**RpL18 – Large ribosomal subunit protein eL18 in Drosophila melanogaster [Q9VS34]**

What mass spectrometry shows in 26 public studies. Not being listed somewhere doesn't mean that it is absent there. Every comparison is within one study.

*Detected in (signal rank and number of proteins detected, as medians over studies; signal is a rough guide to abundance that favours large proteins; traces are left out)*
testis  rank 180 of 5700 (1 study)
prepupa  rank 220 of 6900 (1 study)
S2 cells  rank 100 of 1400 (1 study)
S2 cells (Drosophila melanogaster with Cricket paralysis virus)  rank 100 of 750 (2 studies, 89 to 120)
larva  rank 270 of 5100 (2 studies, 180 to 360)
male accessory gland  rank 160 of 1500 (1 study)
embryo  rank 210 of 1600 (1 study)
head  rank 380 of 4600 (4 studies, 230 to 550)
midgut  rank 240 of 1400 (3 studies, 160 to 290)
whole body  rank 410 of 3100 (3 studies, 210 to 650)
trachea  rank 200 of 700 (1 study)
female reproductive tract  rank 330 of 1700 (1 study)
flight muscle  rank 380 of 2200 (1 study)
S2R+ cells  rank 670 of 4200 (1 study)
preblastoderm embryo extract  rank 960 of 2500 (1 study)

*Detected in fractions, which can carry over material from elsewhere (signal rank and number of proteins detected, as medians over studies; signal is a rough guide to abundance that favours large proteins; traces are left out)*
L2-4 cells, final pellet  rank 46 of 3300 (1 study)
L2-4 cells, cytoplasm  rank 56 of 3300 (1 study)
L2-4 cells, soluble nuclear extract  rank 60 of 3800 (1 study)
L2-4 cells, membranes  rank 71 of 3900 (1 study)
embryo, nuclear matrix  rank 47 of 1300 (1 study)
S2 cells, lipid droplets  rank 86 of 4100 (1 study)
embryo, nucleus  rank 85 of 3600 (1 study)
L2-4 cells, chromatin  rank 91 of 3400 (1 study)
Kc167 cells, nucleus  rank 120 of 3600 (1 study)
brain, mitochondria  rank 380 of 2000 (1 study)

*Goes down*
P. entomophila infection (16 h) vs uninfected [dissected guts of adult male Drosophila melanogaster]: 1.6x (n=5)
P. entomophila infection (16 h) vs uninfected [dissected guts of adult female Drosophila melanogaster]: 1.7x (n=5)